## Pseudomonas aeruginosa PAO1 wild-type and chiC transposon mutant cells, with and without porcine mucin [1-426 of 2133]

ChiC is a secreted chitinase of the glycoside hydrolase 18 family, although Pseudomonas aeruginosa cannot grow on chitin. The enzyme binds mucin, and mucin extract has been reported to stimulate chitinase production. Here cultures of the PAO1 reference strain and a chiC transposon insertion mutant were grown with or without porcine stomach mucin, and their proteins were measured together.

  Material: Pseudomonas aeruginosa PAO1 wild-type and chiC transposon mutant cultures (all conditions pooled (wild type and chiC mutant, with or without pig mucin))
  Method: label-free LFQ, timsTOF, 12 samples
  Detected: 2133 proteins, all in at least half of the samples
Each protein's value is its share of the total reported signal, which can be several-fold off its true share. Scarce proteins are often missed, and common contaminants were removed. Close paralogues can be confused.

rank	gene	description	abundance (%)
1	groEL	Chaperonin GroEL	2
2	tufA	Elongation factor Tu	1.3
3	PA1342	L-glutamate/L-aspartate-binding protein	1.1
4	hupB	DNA-binding protein HU-beta	1.1
5	arcB	Ornithine carbamoyltransferase, catabolic	1
6	sucD	Succinate--CoA ligase [ADP-forming] subunit alpha	0.87
7	arcA	Arginine deiminase	0.81
8	sodB	Superoxide dismutase [Fe]	0.77
9	PA0456	Probable cold-shock protein	0.77
10	fusA	Elongation factor G 1	0.71
11	sucC	Succinate--CoA ligase [ADP-forming] subunit beta	0.71
12	groES	Co-chaperonin GroES	0.66
13	lpdG	Dihydrolipoyl dehydrogenase	0.66
14	atpD	ATP synthase subunit beta	0.63
15	azu	Azurin	0.62
16	PA3190	Probable binding protein component of ABC sugar transporter	0.61
17	oprF	Outer membrane porin F	0.59
18	rpsM	Small ribosomal subunit protein uS13	0.59
19	ansB	Glutaminase-asparaginase	0.59
20	pal	Peptidoglycan-associated lipoprotein	0.59
21	PA0423	UPF0312 protein PA0423	0.58
22	rplB	Large ribosomal subunit protein uL2	0.54
23	braC	Leucine-, isoleucine-, valine-, threonine-, and alanine-binding protein	0.54
24	icd	Isocitrate dehydrogenase	0.53
25	ilvC	Ketol-acid reductoisomerase (NADP(+))	0.51
26	PA5339	RidA family protein	0.51
27	rpsS	Small ribosomal subunit protein uS19	0.49
28	ndk	Nucleoside diphosphate kinase	0.48
29	fliC	B-type flagellin	0.46
30	atpA	ATP synthase subunit alpha	0.45
31	rpsN	Small ribosomal subunit protein uS14	0.45
32	rplC	Large ribosomal subunit protein uL3	0.43
33	rplX	Large ribosomal subunit protein uL24	0.43
34	rpoC	DNA-directed RNA polymerase subunit beta'	0.41
35	accB	Biotin carboxyl carrier protein of acetyl-CoA carboxylase	0.41
36	etfA	Electron transfer flavoprotein subunit alpha	0.41
37	gltA	Citrate synthase	0.4
38	rplQ	Large ribosomal subunit protein bL17	0.39
39	fabB	Beta-ketoacyl-ACP synthase I	0.39
40	PA5046	Malic enzyme	0.38
41	rplP	Large ribosomal subunit protein uL16	0.37
42	katA	Catalase A	0.37
43	rplK	Large ribosomal subunit protein uL11	0.37
44	etfB	Electron transfer flavoprotein subunit beta	0.37
45	mvaT	MvaT	0.36
46	aotJ	L-arginine-binding protein	0.36
47	aruC	Succinylornithine transaminase/acetylornithine aminotransferase	0.36
48	rpsG	Small ribosomal subunit protein uS7	0.36
49	glnA	Glutamine synthetase	0.36
50	rpoB	DNA-directed RNA polymerase subunit beta	0.35
51	rpsO	Small ribosomal subunit protein uS15	0.34
52	rpoA	DNA-directed RNA polymerase subunit alpha	0.34
53	pnp	Polyribonucleotide nucleotidyltransferase	0.34
54	rplO	Large ribosomal subunit protein uL15	0.34
55	spuD	Putrescine-binding periplasmic protein SpuD	0.33
56	PA3529	Alkyl hydroperoxide reductase C	0.33
57	fahA	Fumarylacetoacetase	0.32
58	accC	Biotin carboxylase	0.32
59	ilvE	Branched-chain-amino-acid aminotransferase	0.31
60	rplA	Large ribosomal subunit protein uL1	0.31
61	dnaK	Chaperone protein DnaK	0.31
62	rplY	Large ribosomal subunit protein bL25	0.31
63	davT	5-aminovalerate aminotransferase DavT	0.31
64	oprI	Major outer membrane lipoprotein	0.31
65	trxB1	Thioredoxin reductase	0.31
66	aceF	Dihydrolipoyllysine-residue acetyltransferase component of pyruvate dehydrogenase complex	0.3
67	PA2553	Probable acyl-CoA thiolase	0.3
68	PA4022	Probable aldehyde dehydrogenase	0.3
69	ppiB	Peptidyl-prolyl cis-trans isomerase	0.3
70	pilA	Type IV major pilin protein PilA	0.29
71	PA0962	Probable dna-binding stress protein	0.29
72	rpmH	Large ribosomal subunit protein bL34	0.28
73	sucB	Dihydrolipoyllysine-residue succinyltransferase component of 2-oxoglutarate dehydrogenase complex	0.28
74	rplV	Large ribosomal subunit protein uL22	0.28
75	rpsU	Small ribosomal subunit protein bS21	0.28
76	hemL	Glutamate-1-semialdehyde 2,1-aminomutase	0.27
77	cspA	Major cold shock protein CspA	0.27
78	dnaN	Beta sliding clamp	0.27
79	rplU	Large ribosomal subunit protein bL21	0.27
80	rpsP	Small ribosomal subunit protein bS16	0.27
81	rpsT	Small ribosomal subunit protein bS20	0.27
82	rpsI	Small ribosomal subunit protein uS9	0.26
83	rpsJ	Small ribosomal subunit protein uS10	0.26
84	rpsH	Small ribosomal subunit protein uS8	0.26
85	trxA	Thioredoxin	0.26
86	nirS	Nitrite reductase	0.26
87	gcvP1	Glycine dehydrogenase (decarboxylating) 1	0.26
88	efp	Elongation factor P	0.25
89	hupA	DNA-binding protein HU-alpha	0.25
90	ssb	Single-stranded DNA-binding protein	0.24
91	fabA	3-hydroxydecanoyl-[acyl-carrier-protein] dehydratase	0.24
92	PA5076	Probable binding protein component of ABC transporter	0.24
93	rplI	Large ribosomal subunit protein bL9	0.24
94	rplF	Large ribosomal subunit protein uL6	0.23
95	wbpA	UDP-N-acetyl-D-glucosamine 6-dehydrogenase	0.23
96	PA1159	Probable cold-shock protein	0.23
97	P	Amino acid (Lysine/arginine/ornithine/histidine/octopine) ABC transporter periplasmic binding protein	0.23
98	rpmE	Large ribosomal subunit protein bL31	0.23
99	metK	S-adenosylmethionine synthase	0.23
100	phhC	Aromatic-amino-acid aminotransferase	0.22
101	fadB	Fatty acid oxidation complex subunit alpha	0.22
102	rpmB	Large ribosomal subunit protein bL28	0.22
103	ggt	Glutathione hydrolase proenzyme	0.22
104	rpsK	Small ribosomal subunit protein uS11	0.22
105	rpsE	Small ribosomal subunit protein uS5	0.21
106	atoB	Acetyl-CoA acetyltransferase	0.21
107	PA5312	Probable aldehyde dehydrogenase	0.21
108	dsbA	Thiol:disulfide interchange protein DsbA	0.21
109	ribH	6,7-dimethyl-8-ribityllumazine synthase	0.21
110	oprD	Porin D	0.21
111	spuC	Putrescine--pyruvate aminotransferase	0.21
112	eno	Enolase	0.21
113	aspC	Aspartate aminotransferase	0.21
114	hemB	Delta-aminolevulinic acid dehydratase	0.21
115	rplT	Large ribosomal subunit protein bL20	0.21
116	purA	Adenylosuccinate synthetase	0.2
117	pagL	Lipid A deacylase PagL	0.2
118	lpdV	Dihydrolipoyl dehydrogenase	0.2
119	acpP1	Acyl carrier protein 1	0.2
120	PA4907	Probable short-chain dehydrogenase	0.2
121	fadA	3-ketoacyl-CoA thiolase	0.2
122	adhA	Alcohol dehydrogenase	0.2
123	atpG	ATP synthase gamma chain	0.2
124	rplW	Large ribosomal subunit protein uL23	0.2
125	serC	Phosphoserine aminotransferase	0.19
126	PA1053	Rick_17kDa_Anti domain-containing protein	0.19
127	idh	Isocitrate dehydrogenase	0.19
128	nosZ	Nitrous-oxide reductase	0.19
129	PA5317	Probable binding protein component of ABC dipeptide transporter	0.19
130	PA3313	PBPb domain-containing protein	0.19
131	acsA1	Acetyl-coenzyme A synthetase 1	0.19
132	rpsR	Small ribosomal subunit protein bS18	0.19
133	oprG	Outer membrane protein OprG	0.19
134	guaB	Inosine-5-monophosphate dehydrogenase	0.19
135	sdhA	Succinate dehydrogenase flavoprotein subunit	0.18
136	rplM	Large ribosomal subunit protein uL13	0.18
137	ahcY	Adenosylhomocysteinase	0.18
138	guaA	GMP synthase [glutamine-hydrolyzing]	0.18
139	acnB	Aconitate hydratase B	0.18
140	sthA	Soluble pyridine nucleotide transhydrogenase	0.18
141	rplS	Large ribosomal subunit protein bL19	0.18
142	rpmF	Large ribosomal subunit protein bL32	0.17
143	fabD	Malonyl CoA-acyl carrier protein transacylase	0.17
144	PA0745	Probable enoyl-CoA hydratase/isomerase	0.17
145	carB	Carbamoyl phosphate synthase large chain	0.17
146	rpsQ	Small ribosomal subunit protein uS17	0.17
147	rplL	Large ribosomal subunit protein bL12	0.17
148	PA4495	DUF541 domain-containing protein	0.17
149	rplR	Large ribosomal subunit protein uL18	0.17
150	pyrG	CTP synthase	0.17
151	rplN	Large ribosomal subunit protein uL14	0.17
152	ahpC	Alkyl hydroperoxide reductase C	0.17
153	PA2575	Nitroreductase domain-containing protein	0.17
154	frr	Ribosome-recycling factor	0.16
155	PA5245	Glyoxalase	0.16
156	infC	Translation initiation factor IF-3	0.16
157	PA3836	ABC transporter substrate-binding protein	0.16
158	PA2760	Probable outer membrane protein	0.16
159	dapA	4-hydroxy-tetrahydrodipicolinate synthase	0.16
160	rpmG	Large ribosomal subunit protein bL33	0.16
161	rpmA	Large ribosomal subunit protein bL27	0.15
162	rpsD	Small ribosomal subunit protein uS4	0.15
163	glnS	Glutamine--tRNA ligase	0.15
164	fabF1	3-oxoacyl-[acyl-carrier-protein] synthase 2	0.15
165	fumC2	Fumarate hydratase class II 2	0.15
166	rpsA	Small ribosomal subunit protein bS1	0.15
167	PA0400	Probable cystathionine gamma-lyase	0.15
168	rplE	Large ribosomal subunit protein uL5	0.15
169	rpmJ	Large ribosomal subunit protein bL36A	0.15
170	rpsL	Small ribosomal subunit protein uS12	0.15
171	davD	Glutarate-semialdehyde dehydrogenase	0.15
172	atuD	Putative citronellyl-CoA dehydrogenase involved in catabolism of citronellol	0.15
173	asd	Aspartate-semialdehyde dehydrogenase	0.15
174	glcB	Malate synthase G	0.15
175	ileS	Isoleucine--tRNA ligase	0.15
176	PA4453	Toluene tolerance protein	0.15
177	cysK	Cysteine synthase	0.15
178	argH	Argininosuccinate lyase	0.15
179	tpx	Thiol peroxidase	0.15
180	fpr	Ferredoxin--NADP reductase	0.14
181	opgG	Glucans biosynthesis protein G	0.14
182	rplJ	Large ribosomal subunit protein uL10	0.14
183	fabY	Beta-ketoacyl-[acyl-carrier-protein] synthase FabY	0.14
184	ppnP	Pyrimidine/purine nucleoside phosphorylase	0.14
185	dcd	dCTP deaminase	0.14
186	dctP	C4-dicarboxylate-binding periplasmic protein DctP	0.14
187	clpP1	ATP-dependent Clp protease proteolytic subunit 1	0.14
188	ppsA	Phosphoenolpyruvate synthase	0.14
189	glnK	Nitrogen regulatory protein P-II 2	0.14
190	mmsA	Methylmalonate-semialdehyde dehydrogenase [acylating]	0.14
191	PA3309	Usp domain-containing protein	0.13
192	gap	Glyceraldehyde-3-phosphate dehydrogenase	0.13
193	moaB2	Molybdenum cofactor biosynthesis protein B	0.13
194	leuS	Leucine--tRNA ligase	0.13
195	prs	Ribose-phosphate pyrophosphokinase	0.13
196	pykA	Pyruvate kinase	0.13
197	sdhB	Succinate dehydrogenase (B subunit)	0.13
198	cysP	Thiosulfate-binding protein	0.13
199	folD	Bifunctional protein FolD	0.13
200	pckA	Phosphoenolpyruvate carboxykinase (ATP)	0.13
201	cysM	Cysteine synthase B	0.13
202	PA2667	MvaT DNA-binding domain-containing protein	0.13
203	PA2983	Probable tolQ-type transport protein	0.13
204	PA0449	HotDog ACOT-type domain-containing protein	0.13
205	PA0506	Probable acyl-CoA dehydrogenase	0.13
206	pgk	Phosphoglycerate kinase	0.13
207	thiG	Thiazole synthase	0.13
208	hslU	ATP-dependent protease ATPase subunit HslU	0.13
209	tig	Trigger factor	0.13
210	dapD	2,3,4,5-tetrahydropyridine-2,6-dicarboxylate N-succinyltransferase	0.12
211	phaF	Polyhydroxyalkanoate synthesis protein PhaF	0.12
212	PA5217	Probable binding protein component of ABC iron transporter PA5217	0.12
213	aceE	Pyruvate dehydrogenase E1 component	0.12
214	rplD	Large ribosomal subunit protein uL4	0.12
215	PA4431	Ubiquinol-cytochrome c reductase iron-sulfur subunit	0.12
216	PA1202	Probable hydrolase	0.12
217	PA2318	Cupin_3 domain-containing protein	0.12
218	prpC	Citrate synthase	0.12
219	PA4496	Probable binding protein component of ABC transporter	0.12
220	wbpE	UDP-2-acetamido-2-deoxy-3-oxo-D-glucuronate aminotransferase	0.12
221	PA1748	Probable enoyl-CoA hydratase/isomerase	0.12
222	panB2	3-methyl-2-oxobutanoate hydroxymethyltransferase 2	0.12
223	ltaE	Low specificity L-threonine aldolase	0.12
224	eda	2-dehydro-3-deoxy-phosphogluconate aldolase	0.12
225	hfq	RNA-binding protein Hfq	0.12
226	edd	Phosphogluconate dehydratase	0.12
227	glyA3	Serine hydroxymethyltransferase 3	0.11
228	PA3001	Glyceraldehyde-3-phosphate dehydrogenase	0.11
229	PA1579	Uncharacterized protein PA1579	0.11
230	PA5505	Probable TonB-dependent receptor	0.11
231	proS	Proline--tRNA ligase	0.11
232	PA1254	Probable dihydrodipicolinate synthetase	0.11
233	PA2199	Probable dehydrogenase	0.11
234	PA0102	Carbonic anhydrase	0.11
235	sucA	Oxoglutarate dehydrogenase (succinyl-transferring)	0.11
236	pepA	Cytosol aminopeptidase	0.11
237	PA3922	Uncharacterized protein PA3922	0.11
238	PA1677	Isochorismatase domain-containing protein	0.11
239	arcC	Carbamate kinase	0.11
240	gshB	Glutathione synthetase	0.11
241	gatA	Glutamyl-tRNA(Gln) amidotransferase subunit A	0.11
242	PA4395	Cyclic di-GMP-binding protein PA4395	0.11
243	metZ	O-succinylhomoserine sulfhydrylase	0.11
244	astD	N-succinylglutamate 5-semialdehyde dehydrogenase	0.11
245	secB	Protein-export protein SecB	0.11
246	argC	N-acetyl-gamma-glutamyl-phosphate reductase	0.11
247	cysS	Cysteine--tRNA ligase	0.1
248	hcp1	Protein hcp1	0.1
249	hisD	Histidinol dehydrogenase	0.1
250	dut	Deoxyuridine 5'-triphosphate nucleotidohydrolase	0.1
251	spuE	Spermidine-binding periplasmic protein SpuE	0.1
252	gmhA	Phosphoheptose isomerase	0.1
253	rpe	Ribulose-phosphate 3-epimerase	0.1
254	PA0388	DUF4426 domain-containing protein	0.1
255	PA0943	Dehydrogenase	0.1
256	purD	Phosphoribosylamine--glycine ligase	0.1
257	acnA	Aconitate hydratase A	0.1
258	gatB	Aspartyl/glutamyl-tRNA(Asn/Gln) amidotransferase subunit B	0.1
259	PA0315	DUF4399 domain-containing protein	0.099
260	serA	2-oxoglutarate reductase	0.099
261	purE	N5-carboxyaminoimidazole ribonucleotide mutase	0.099
262	gcdH	Glutaryl-CoA dehydrogenase	0.099
263	rpmC	Large ribosomal subunit protein uL29	0.097
264	grpE	Protein GrpE	0.097
265	tsf	Elongation factor Ts	0.097
266	fur	Ferric uptake regulation protein	0.097
267	nrdA	Ribonucleoside-diphosphate reductase	0.096
268	purU1	Formyltetrahydrofolate deformylase	0.096
269	pgi	Glucose-6-phosphate isomerase	0.094
270	liuA	Putative isovaleryl-CoA dehydrogenase	0.093
271	pyrB	Aspartate carbamoyltransferase catalytic subunit	0.093
272	hom	Homoserine dehydrogenase	0.093
273	tktA	Transketolase	0.092
274	hslV	ATP-dependent protease subunit HslV	0.092
275	bioA	Adenosylmethionine-8-amino-7-oxononanoate aminotransferase	0.091
276	PA3031	Lipoprotein YgdI/YgdR-like SH3-like domain-containing protein	0.091
277	PA2552	Probable acyl-CoA dehydrogenase	0.091
278	PA2119	Alcohol dehydrogenase (Zn-dependent)	0.091
279	bauA	Beta-alanine--pyruvate aminotransferase	0.091
280	nuoF	NADH-quinone oxidoreductase subunit F	0.091
281	PA3356	Gln-synt_C domain-containing protein	0.091
282	aroC	Chorismate synthase	0.09
283	oprM	Outer membrane protein OprM	0.09
284	PA1772	Putative 4-hydroxy-4-methyl-2-oxoglutarate aldolase	0.089
285	liuB	Methylcrotonyl-CoA carboxylase, beta-subunit	0.089
286	PA3647	Skp-like protein	0.089
287	cysB	Transcriptional regulator CysB	0.089
288	dhcA	3-oxoadipate CoA-transferase	0.088
289	ilvD	Dihydroxy-acid dehydratase	0.088
290	fabG	3-oxoacyl-[acyl-carrier-protein] reductase FabG	0.088
291	gltX	Glutamate--tRNA ligase	0.087
292	gcvT2	Glycine cleavage system T protein	0.087
293	bfrB	Bacterioferritin BfrB	0.087
294	oprE	Anaerobically-induced outer membrane porin OprE	0.086
295	PA4333	Fumarate hydratase class I	0.086
296	iscS	Cysteine desulfurase IscS	0.086
297	PA2554	Probable short-chain dehydrogenase	0.085
298	ppa	Inorganic pyrophosphatase	0.085
299	gcvH2	Glycine cleavage system H protein 2	0.085
300	PA1833	Probable oxidoreductase	0.084
301	PA0604	Probable binding protein component of ABC transporter	0.083
302	infA	Translation initiation factor IF-1	0.083
303	PA4676	Carbonic anhydrase	0.083
304	hitA	Ferric iron-binding periplasmic protein HitA	0.083
305	tyrS2	Tyrosine--tRNA ligase 2	0.082
306	hisB	Imidazoleglycerol-phosphate dehydratase	0.082
307	PA3123	RidA family protein	0.082
308	PA1830	SCP2 domain-containing protein	0.082
309	hisZ	ATP phosphoribosyltransferase regulatory subunit	0.081
310	PA1597	DLH domain-containing protein	0.081
311	pyrC	Dihydroorotase	0.081
312	pdxH	Pyridoxine/pyridoxamine 5'-phosphate oxidase	0.08
313	panD	Aspartate 1-decarboxylase	0.08
314	atuF	Geranyl-CoA carboxylase, alpha-subunit (Biotin-containing)	0.08
315	PA3614	MBL fold metallo-hydrolase	0.079
316	algP	Transcriptional regulatory protein AlgP	0.079
317	PA0314	L-cysteine transporter of ABC system FliY	0.079
318	hisS	Histidine--tRNA ligase	0.078
319	fba	Fructose-bisphosphate aldolase	0.078
320	pyrC'	Dihydroorotase-like protein	0.078
321	algC	Phosphomannomutase/phosphoglucomutase	0.078
322	liuD	Methylcrotonyl-CoA carboxylase, alpha-subunit (Biotin-containing)	0.077
323	atpC	ATP synthase epsilon chain	0.077
324	PA0959	HIT domain-containing protein	0.077
325	PA5435	Probable transcarboxylase subunit	0.076
326	icmP	Insulin-cleaving metalloproteinase outer membrane protein	0.076
327	rdgC	Recombination-associated protein RdgC	0.075
328	ppk2	GDP-polyphosphate phosphotransferase	0.075
329	ackA	Acetate kinase	0.075
330	PA2828	Probable aminotransferase	0.075
331	gor	Glutathione reductase	0.074
332	PA3611	Secreted protein	0.074
333	pepN	Aminopeptidase N	0.074
334	pilH	Protein PilH	0.074
335	PA3940	Probable DNA binding protein	0.074
336	rpsB	Small ribosomal subunit protein uS2	0.073
337	bdhA	3-hydroxybutyrate dehydrogenase	0.073
338	aspS	Aspartate--tRNA(Asp/Asn) ligase	0.072
339	PA5303	RidA family protein	0.071
340	PA3613	XFP_N domain-containing protein	0.071
341	rph	Ribonuclease PH	0.07
342	PA1204	NAD(P)H-dependent FMN reductase PA1204	0.07
343	aruG	Arginine N-succinyltransferase subunit beta	0.069
344	ldcA	Lysine decarboxylase LdcA	0.069
345	rpsF	Small ribosomal subunit protein bS6	0.068
346	hemF	Oxygen-dependent coproporphyrinogen-III oxidase	0.068
347	bcp	Thioredoxin peroxidase	0.067
348	hmgA	Homogentisate 1,2-dioxygenase	0.067
349	oprH	PhoP/Q and low Mg2+ inducible outer membrane protein H1	0.067
350	lolA	Outer-membrane lipoprotein carrier protein	0.067
351	fptA	Fe(3+)-pyochelin receptor	0.067
352	aroQ1	3-dehydroquinate dehydratase 1	0.067
353	sodA	Superoxide dismutase [Mn]	0.067
354	PA3533	Glutaredoxin	0.067
355	tpiA	Triosephosphate isomerase	0.066
356	PA3925	Probable acyl-CoA thiolase	0.066
357	PA3205	LTXXQ domain protein	0.066
358	hisG	ATP phosphoribosyltransferase	0.065
359	murA	UDP-N-acetylglucosamine 1-carboxyvinyltransferase	0.065
360	PA4015	MaoC-like domain-containing protein	0.065
361	xenB	Xenobiotic reductase	0.065
362	greA	Transcription elongation factor GreA	0.065
363	ppiC2	Peptidyl-prolyl cis-trans isomerase C2	0.064
364	dhcB	3-oxoadipate CoA-transferase	0.064
365	rmlC	dTDP-4-dehydrorhamnose 3,5-epimerase	0.064
366	moaB1	Molybdenum cofactor biosynthesis protein B	0.064
367	PA2491	Probable oxidoreductase	0.064
368	narG	Nitrate reductase (quinone)	0.064
369	astB	N-succinylarginine dihydrolase	0.064
370	carA	Carbamoyl phosphate synthase small chain	0.064
371	oprB	Porin B	0.063
372	glpK2	Glycerol kinase 2	0.063
373	PA0250	CBS domain-containing protein	0.063
374	ftnA	Bacterial ferritin	0.063
375	prlC	Oligopeptidase A	0.063
376	suhB	Nus factor SuhB	0.063
377	metF	Methylenetetrahydrofolate reductase	0.063
378	leuB	3-isopropylmalate dehydrogenase	0.062
379	astA	Arginine N-succinyltransferase subunit alpha	0.062
380	ppiA	Peptidyl-prolyl cis-trans isomerase A	0.062
381	tal	Transaldolase	0.062
382	phhB	Pterin-4-alpha-carbinolamine dehydratase	0.061
383	PA2765	Dyp-type peroxidase C-terminal domain-containing protein	0.061
384	kynU	Kynureninase	0.061
385	zwf	Glucose-6-phosphate 1-dehydrogenase	0.061
386	PA0038	Dodecin flavoprotein	0.06
387	coaD	Phosphopantetheine adenylyltransferase	0.06
388	ahpF	Alkyl hydroperoxide reductase subunit F	0.06
389	PA2204	Probable binding protein component of ABC transporter	0.06
390	dapB	4-hydroxy-tetrahydrodipicolinate reductase	0.06
391	eco	Ecotin	0.06
392	purL	Phosphoribosylformylglycinamidine synthase	0.06
393	speD	S-adenosylmethionine decarboxylase proenzyme	0.059
394	PA3081	DUF1329 domain-containing protein	0.059
395	PA2543	Autotransporter assembly factor TamA	0.059
396	aguA	Agmatine deiminase	0.058
397	bauC	Malonate-semialdehyde dehydrogenase	0.058
398	rpsC	Small ribosomal subunit protein uS3	0.058
399	PA4639	Lipoprotein	0.058
400	apeB	Probable M18 family aminopeptidase 2	0.058
401	gdhB	NAD-specific glutamate dehydrogenase	0.057
402	fabZ	3-hydroxyacyl-[acyl-carrier-protein] dehydratase FabZ	0.057
403	ispF	2-C-methyl-D-erythritol 2,4-cyclodiphosphate synthase	0.057
404	PA2453	Lipoprotein YgdI/YgdR-like SH3-like domain-containing protein	0.057
405	PA3022	MOSC domain-containing protein	0.056
406	maeA	NAD-dependent malic enzyme	0.056
407	amiE	Aliphatic amidase	0.056
408	PA4199	Probable acyl-CoA dehydrogenase	0.056
409	PA4500	Dipeptide-binding protein	0.056
410	PA1203	Peroxiredoxin	0.056
411	fdxA	Ferredoxin 1	0.055
412	PA0329	UPF0339 protein PA0329	0.055
413	PA0507	Probable acyl-CoA dehydrogenase	0.055
414	PA4645	Probable purine/pyrimidine phosphoribosyl transferase	0.055
415	PA3286	Beta-ketodecanoyl-[acyl-carrier-protein] synthase	0.055
416	atpH	ATP synthase subunit delta	0.055
417	PA3262	Peptidyl-prolyl cis-trans isomerase	0.054
418	PA5545	C4-dicarboxylate ABC transporter	0.054
419	tgt	Queuine tRNA-ribosyltransferase	0.054
420	purK	N5-carboxyaminoimidazole ribonucleotide synthase	0.054
421	adk	Adenylate kinase	0.054
422	PA4336	DJ-1_PfpI domain-containing protein	0.054
423	thrC	Threonine synthase	0.054
424	surA	Chaperone SurA	0.053
425	gloA1	Lactoylglutathione lyase	0.053
426	hisH1	Imidazole glycerol phosphate synthase subunit HisH 1	0.053

The most abundant proteins are the chaperonin GroEL, elongation factor Tu and the nucleoid protein HU, alongside arginine deiminase and catabolic ornithine carbamoyltransferase of the arginine deiminase pathway. Periplasmic amino acid binding proteins and the outer membrane proteins OprF and Pal also rank highly, as expected for whole Gram-negative cells. The values are each protein's share of the total measured signal, not absolute amounts. The list pools wild-type and mutant cultures grown with and without mucin, so it does not describe any single condition.